Title: Whole-cell proteome of short-term expanded mouse OT-I CD8+ T cells [1-265 of 4505]

OT-I CD8+ T cells were purified from lymph nodes and spleens of TCR-transgenic mice. They were activated for two days with anti-CD3 and anti-CD28, then rested in IL-2 for two days. Whole-cell lysates were digested, fractionated and analysed by label-free shotgun proteomics to estimate cellular protein abundances.

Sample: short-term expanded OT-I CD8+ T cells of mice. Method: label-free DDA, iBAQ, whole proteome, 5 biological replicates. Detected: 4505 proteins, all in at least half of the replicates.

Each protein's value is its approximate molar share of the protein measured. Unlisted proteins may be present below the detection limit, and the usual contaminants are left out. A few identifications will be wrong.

rank	gene	protein	abundance (%)
1	H4c1	Histone H4	5.2
2	H3c2/H3c1	Histone H3.2	3.4
3	H2bc4/H2bc18/H2bc9/…	Histone H2B type 1-C/E/G	2.9
4	Hist1h2af/H2ac12/H2ac25/…	Histone H2A type 1-F	2.2
5	Actg1	Actin, cytoplasmic 2	2.1
6	H1f3	H15 domain-containing protein	1.8
7	Hmgb2	High mobility group protein B2	1.3
8	H1-5	Histone H1.5	1.1
9	Tmsb4x	Thymosin beta-4	1.1
10	Hmgb1	High mobility group protein B1	1.1
11	Rps27a	Ubiquitin-ribosomal protein eS31 fusion protein	1.1
12	Gapdh	Glyceraldehyde-3-phosphate dehydrogenase	1
13	Ppia	Peptidyl-prolyl cis-trans isomerase A	0.99
14	Eno1	Alpha-enolase	0.89
15	Tubb5	Tubulin beta-5 chain	0.8
16	Eef1a1	Elongation factor 1-alpha 1	0.78
17	Hist2h2aa1/H2ac20	Histone H2A type 2-A	0.76
18	H1-1	Histone H1.1	0.7
19	Hsp90ab1	Heat shock protein HSP 90-beta	0.64
20	Ldha	L-lactate dehydrogenase A chain	0.62
21	Tuba1b	Tubulin alpha-1B chain	0.59
22	H1-4	Histone H1.4	0.57
23	Ptma	Prothymosin alpha	0.56
24	Hspa8	Heat shock cognate 71 kDa protein	0.52
25	Rplp2	Large ribosomal subunit protein P2	0.52
26	Tpm3	Tropomyosin alpha-3 chain	0.5
27	Rpl27	Large ribosomal subunit protein eL27	0.49
28	Rpl35	Large ribosomal subunit protein uL29	0.48
29	Rps14	Small ribosomal subunit protein uS11	0.47
30	Pfn1	Profilin-1	0.46
31	Npm1	Nucleophosmin	0.44
32	Rps25	Small ribosomal subunit protein eS25	0.42
33	Coro1a	Coronin-1A	0.41
34	Rpl18	Large ribosomal subunit protein eL18	0.41
35	Vim	Vimentin	0.4
36	Rpl13	Large ribosomal subunit protein eL13	0.39
37	Aldoa	Fructose-bisphosphate aldolase	0.39
38	Rpl26	Large ribosomal subunit protein uL24	0.38
39	Rpl23a	Large ribosomal subunit protein uL23	0.38
40	Cfl1	Cofilin-1	0.37
41	Rpl7	Large ribosomal subunit protein uL30	0.37
42	H1-2	Histone H1.2	0.36
43	Rps17	Small ribosomal subunit protein eS17	0.34
44	Rpl7a	Large ribosomal subunit protein eL8	0.34
45	Pgk1	Phosphoglycerate kinase 1	0.33
46	Rpl29	Large ribosomal subunit protein eL29	0.33
47	Hspe1	10 kDa heat shock protein, mitochondrial	0.32
48	Pkm	Pyruvate kinase PKM	0.32
49	Rps8	Small ribosomal subunit protein eS8	0.32
50	Rps18	Small ribosomal subunit protein uS13	0.32
51	Rpl14	Large ribosomal subunit protein eL14	0.31
52	Rps6	Small ribosomal subunit protein eS6	0.3
53	Rps20	Small ribosomal subunit protein uS10	0.3
54	Ncl	Nucleolin	0.29
55	Rps23	Small ribosomal subunit protein uS12	0.28
56	Tagln2	Transgelin-2	0.28
57	Rpl10a	Large ribosomal subunit protein uL1	0.28
58	Slc25a5	ADP/ATP translocase 2	0.28
59	Hnrnpa3	Heterogeneous nuclear ribonucleoprotein A3	0.28
60	Rpl5	Large ribosomal subunit protein uL18	0.28
61	Hnrnpa2b1	Heterogeneous nuclear ribonucleoproteins A2/B1	0.27
62	Rpl6	Large ribosomal subunit protein eL6	0.27
63	Rpl4	Large ribosomal subunit protein uL4	0.27
64	Rps13	Small ribosomal subunit protein uS15	0.27
65	Cbx3	Chromobox protein homolog 3	0.27
66	Rpl36	Large ribosomal subunit protein eL36	0.26
67	Rpl21	Large ribosomal subunit protein eL21	0.26
68	Hnrnpf	Heterogeneous nuclear ribonucleoprotein F	0.26
69	Eif4a1	Eukaryotic initiation factor 4A-I	0.26
70	Rps28	Small ribosomal subunit protein eS28	0.26
71	Ywhaz	14-3-3 protein zeta/delta	0.26
72	Rpl8	Large ribosomal subunit protein uL2	0.25
73	Arhgdia	Rho GDP-dissociation inhibitor 1	0.25
74	Atp5f1a	ATP synthase F(1) complex subunit alpha, mitochondrial	0.25
75	Pgam1	Phosphoglycerate mutase 1	0.25
76	Tkt	Transketolase	0.25
77	Hspd1	60 kDa heat shock protein, mitochondrial	0.25
78	Rac2	Ras-related C3 botulinum toxin substrate 2	0.24
79	Ran	GTP-binding nuclear protein Ran	0.24
80	Atp5f1b	ATP synthase F(1) complex catalytic subunit beta, mitochondrial	0.24
81	Tmsb10	Thymosin beta-10	0.23
82	Tpi1	Triosephosphate isomerase	0.23
83	Lcp1	Plastin-2	0.23
84	Rpl19	Large ribosomal subunit protein eL19	0.23
85	Pdia3	Protein disulfide-isomerase A3	0.23
86	Rplp1	Large ribosomal subunit protein P1	0.23
87	Rps9	Small ribosomal subunit protein uS4	0.22
88	Dbi	Acyl-CoA-binding protein	0.22
89	Rpl10/Rpl10l	Large ribosomal subunit protein uL16	0.22
90	Rps29	Small ribosomal subunit protein uS14	0.22
91	Rpl22	Large ribosomal subunit protein eL22	0.22
92	Rpsa	Small ribosomal subunit protein uS2	0.22
93	Hspa5	Endoplasmic reticulum chaperone BiP	0.22
94	Rps12	Small ribosomal subunit protein eS12	0.22
95	Prdx1	Peroxiredoxin-1	0.22
96	Stmn1	Stathmin	0.22
97	Rps3a	Small ribosomal subunit protein eS1	0.22
98	Rps4x	Small ribosomal subunit protein eS4	0.21
99	Rpl13a	Large ribosomal subunit protein uL13	0.21
100	Hnrnpu	Heterogeneous nuclear ribonucleoprotein U	0.21
101	Rps3	Small ribosomal subunit protein uS3	0.21
102	Rps16	Small ribosomal subunit protein uS9	0.2
103	Rps27	Small ribosomal subunit protein eS27	0.2
104	Rpl31	Large ribosomal subunit protein eL31	0.2
105	Arhgdib	Rho GDP-dissociation inhibitor 2	0.19
106	H2az2/H2az1	Histone H2A.V	0.19
107	Myh9	Myosin-9	0.19
108	Rps11	Small ribosomal subunit protein uS17	0.19
109	Fau	Ubiquitin-like FUBI-ribosomal protein eS30 fusion protein	0.19
110	Eif5a/Eif5a2	Eukaryotic translation initiation factor 5A-1	0.19
111	Lgals1	Galectin-1	0.19
112	Rps7	Small ribosomal subunit protein eS7	0.19
113	Eef2	Elongation factor 2	0.19
114	Rpl15	Large ribosomal subunit protein eL15	0.18
115	Set	Protein SET	0.18
116	Nme2	Nucleoside diphosphate kinase B	0.18
117	Msn	Moesin	0.18
118	Rpl23	Large ribosomal subunit protein uL14	0.18
119	Ywhae	14-3-3 protein epsilon	0.18
120	Anp32a	Acidic leucine-rich nuclear phosphoprotein 32 family member A	0.18
121	Rpl28	Large ribosomal subunit protein eL28	0.17
122	Rps19	Small ribosomal subunit protein eS19	0.17
123	Hmgn2	Non-histone chromosomal protein HMG-17	0.17
124	Srsf3	Serine/arginine-rich splicing factor 3	0.17
125	Hnrnpk	Heterogeneous nuclear ribonucleoprotein K	0.17
126	Sumo3	Small ubiquitin-related modifier 3	0.17
127	Cox6c	Cytochrome c oxidase subunit 6C	0.17
128	Rps15a	Small ribosomal subunit protein uS8	0.17
129	Lmnb1	Lamin-B1	0.16
130	Fus	RNA-binding protein FUS	0.16
131	Rpl39	Large ribosomal subunit protein eL39	0.16
132	Eef1d	Elongation factor 1-delta	0.16
133	Rps21	Small ribosomal subunit protein eS21	0.16
134	Rpl32	Large ribosomal subunit protein eL32	0.16
135	Rps5	Small ribosomal subunit protein uS7	0.15
136	Hnrnpl	Heterogeneous nuclear ribonucleoprotein L	0.15
137	Thy1	Thy-1 membrane glycoprotein	0.15
138	Sh3bgrl3	SH3 domain-binding glutamic acid-rich-like protein 3	0.15
139	Hnrnpa1	Heterogeneous nuclear ribonucleoprotein A1	0.15
140	Rpl11	Large ribosomal subunit protein uL5	0.15
141	Rplp0	Large ribosomal subunit protein uL10	0.14
142	Rpl3	Large ribosomal subunit protein uL3	0.14
143	Rpl24	Large ribosomal subunit protein eL24	0.14
144	Rpl27a	Large ribosomal subunit protein uL15	0.14
145	Erh	Enhancer of rudimentary homolog	0.14
146	Atp5mf	ATP synthase F(0) complex subunit f, mitochondrial	0.14
147	Sumo2	Small ubiquitin-related modifier 2	0.13
148	Eef1g	Elongation factor 1-gamma	0.13
149	Hnrnpab	Heterogeneous nuclear ribonucleoprotein A/B	0.13
150	Rps10	Small ribosomal subunit protein eS10	0.13
151	Ppib	Peptidyl-prolyl cis-trans isomerase B	0.13
152	Rpl35a	Large ribosomal subunit protein eL33	0.13
153	Myl6	Myosin light polypeptide 6	0.13
154	Anxa6	Annexin A6	0.13
155	Gimap4	GTPase IMAP family member 4	0.13
156	Atp5pd	ATP synthase peripheral stalk subunit d, mitochondrial	0.13
157	Rpl17	Large ribosomal subunit protein uL22	0.13
158	Rps26	Small ribosomal subunit protein eS26	0.13
159	Ptbp1	Polypyrimidine tract-binding protein 1	0.13
160	Hnrnpm	Heterogeneous nuclear ribonucleoprotein M	0.13
161	Rps2	Small ribosomal subunit protein uS5	0.12
162	Hsp90aa1	Heat shock protein HSP 90-alpha	0.12
163	Arpc4	Actin-related protein 2/3 complex subunit 4	0.12
164	Tma7	Translation machinery-associated protein 7	0.12
165	Hnrnpd	Heterogeneous nuclear ribonucleoprotein D0	0.12
166	Macroh2a1	Core histone macro-H2A.1	0.12
167	Ranbp1	Ran-specific GTPase-activating protein	0.12
168	Naca	Nascent polypeptide-associated complex subunit alpha	0.12
169	Spcs1	Signal peptidase complex subunit 1	0.12
170	Sub1	Activated RNA polymerase II transcriptional coactivator p15	0.12
171	Snrpd1	Small nuclear ribonucleoprotein Sm D1	0.11
172	Calr	Calreticulin	0.11
173	Mdh2	Malate dehydrogenase, mitochondrial	0.11
174	Rbm3	RNA-binding protein 3	0.11
175	Gzmb	Granzyme B(G,H)	0.11
176	Hnrnpc	Heterogeneous nuclear ribonucleoproteins C1/C2	0.11
177	Anp32b	Acidic leucine-rich nuclear phosphoprotein 32 family member B	0.11
178	Mif	Macrophage migration inhibitory factor	0.11
179	Ddx5	Probable ATP-dependent RNA helicase DDX5	0.11
180	Srsf7	Serine/arginine-rich splicing factor 7	0.11
181	Btf3	Transcription factor BTF3	0.11
182	Cotl1	Coactosin-like protein	0.11
183	Stat1	Signal transducer and activator of transcription 1	0.11
184	Myl12a	Myosin, light chain 12A, regulatory, non-sarcomeric	0.11
185	Snrpd2	Small nuclear ribonucleoprotein Sm D2	0.11
186	Psme1	Proteasome activator complex subunit 1	0.1
187	Actb	Actin, cytoplasmic 1	0.1
188	Sfpq	Splicing factor, proline- and glutamine-rich	0.1
189	Rps15	Small ribosomal subunit protein uS19	0.1
190	Rack1	Small ribosomal subunit protein RACK1	0.1
191	Srsf2	Serine/arginine-rich splicing factor 2	0.1
192	Atp5po	ATP synthase peripheral stalk subunit OSCP, mitochondrial	0.1
193	Rpl36a	Large ribosomal subunit protein eL42	0.1
194	Rps24	Small ribosomal subunit protein eS24	0.1
195	Clic1	Chloride intracellular channel protein 1	0.1
196	Rpl30	Large ribosomal subunit protein eL30	0.099
197	Srsf1	Serine/arginine-rich splicing factor 1	0.099
198	Phgdh	D-3-phosphoglycerate dehydrogenase	0.098
199	Lsp1	Lymphocyte-specific protein 1	0.098
200	Hspa9	Stress-70 protein, mitochondrial	0.096
201	Sod1	Superoxide dismutase [Cu-Zn]	0.096
202	Rpl12	Large ribosomal subunit protein uL11	0.096
203	Rpl9	Large ribosomal subunit protein uL6	0.094
204	Rpl18a	Large ribosomal subunit protein eL20	0.094
205	Mdh1	Malate dehydrogenase, cytoplasmic	0.094
206	Ybx1	Y-box-binding protein 1	0.093
207	Pcna	Proliferating cell nuclear antigen	0.092
208	Cct2	T-complex protein 1 subunit beta	0.091
209	Psme2	Proteasome activator complex subunit 2	0.091
210	Nono	Non-POU domain-containing octamer-binding protein	0.091
211	Fkbp3	Peptidyl-prolyl cis-trans isomerase FKBP3	0.09
212	Atp5mg	ATP synthase F(0) complex subunit g, mitochondrial	0.089
213	Rpl38	Large ribosomal subunit protein eL38	0.088
214	H2-D1	H-2 class I histocompatibility antigen, D-B alpha chain	0.088
215	Atp5me	ATP synthase F(0) complex subunit e, mitochondrial	0.087
216	Txn	Thioredoxin	0.087
217	Tubb4b/Tubb4a	Tubulin beta-4B chain	0.086
218	Pa2g4	Proliferation-associated protein 2G4	0.085
219	Capza1	F-actin-capping protein subunit alpha-1	0.085
220	Cox4i1	Cytochrome c oxidase subunit 4 isoform 1, mitochondrial	0.085
221	Rpl34	Large ribosomal subunit protein eL34	0.085
222	Tmpo	Lamina-associated polypeptide 2, isoforms beta/delta/epsilon/gamma	0.084
223	Hsp90b1	Endoplasmin	0.084
224	Ywhah	14-3-3 protein eta	0.083
225	B2m	Beta-2-microglobulin	0.083
226	Ube2i	SUMO-conjugating enzyme UBC9	0.082
227	Tpt1	Translationally-controlled tumor protein	0.082
228	Pcbp1	Poly(rC)-binding protein 1	0.082
229	Calm1	Calmodulin	0.081
230	Prdx6	Peroxiredoxin-6	0.08
231	Nap1l1	Nucleosome assembly protein 1-like 1	0.08
232	St13	Hsc70-interacting protein	0.08
233	Cct6a	T-complex protein 1 subunit zeta	0.08
234	Gpi	Glucose-6-phosphate isomerase	0.08
235	Tra2b	Transformer-2 protein homolog beta	0.078
236	Cct3	T-complex protein 1 subunit gamma	0.078
237	Fbl	rRNA 2'-O-methyltransferase fibrillarin	0.078
238	Serbp1	SERPINE1 mRNA-binding protein 1	0.077
239	Ddx39b	Spliceosome RNA helicase Ddx39b	0.076
240	Pebp1	Phosphatidylethanolamine-binding protein 1	0.075
241	Phb2	Prohibitin-2	0.074
242	Phb1	Prohibitin 1	0.074
243	Vdac1	Non-selective voltage-gated ion channel VDAC1	0.073
244	Rpl37a	Large ribosomal subunit protein eL43	0.073
245	Park7	Parkinson disease protein 7 homolog	0.072
246	Gstp1	Glutathione S-transferase P 1	0.071
247	Tcp1	T-complex protein 1 subunit alpha	0.07
248	Slc25a3	Solute carrier family 25 member 3	0.07
249	Elavl1	ELAV-like protein 1	0.07
250	Pabpc1	Polyadenylate-binding protein 1	0.069
251	Actr2	Actin-related protein 2	0.069
252	Capzb	F-actin-capping protein subunit beta	0.068
253	Psma7	Proteasome subunit alpha type-7	0.068
254	Arpc3	Actin-related protein 2/3 complex subunit 3	0.068
255	Cacybp	Calcyclin-binding protein	0.068
256	Anxa2	Annexin A2	0.068
257	Shmt2	Serine hydroxymethyltransferase, mitochondrial	0.068
258	Ndufa4	Cytochrome c oxidase subunit NDUFA4	0.068
259	Taldo1	Transaldolase	0.067
260	Sar1a	Small COPII coat GTPase SAR1A	0.067
261	Fam107b	Protein FAM107B	0.066
262	Vcp	Transitional endoplasmic reticulum ATPase	0.066
263	Rpl22l1	Ribosomal protein eL22-like 1	0.065
264	Hcls1	Hematopoietic lineage cell-specific protein	0.064
265	Rbbp7	Histone-binding protein RBBP7	0.064

Histones, HMG proteins, actin and thymosin β4 top the list. Glycolytic enzymes (Gapdh, Eno1, Ldha, Pkm, Aldoa, Pgk1) rank highly, consistent with the glycolytic metabolism of recently activated T cells. The leukocyte actin regulator coronin-1A is also among the most abundant proteins. Values are each protein's share of the total measured protein, not copies per cell.